== Mitochondrial fission 1 protein (FIS1) in Chlorocebus sabaeus ==

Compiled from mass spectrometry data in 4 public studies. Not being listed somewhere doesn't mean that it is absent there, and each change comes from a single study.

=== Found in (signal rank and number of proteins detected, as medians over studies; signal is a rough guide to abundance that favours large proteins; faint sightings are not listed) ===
• Vero E6 cells; #2100 of 5100 (2 studies, 1400 to 2800)
• COS-7 cells; #2900 of 7900 (1 study)
• Vero E6 cells (Chlorocebus sabaeus with Severe acute respiratory syndrome coronavirus 2); #2700 of 4400 (3 studies, 1300 to 2700)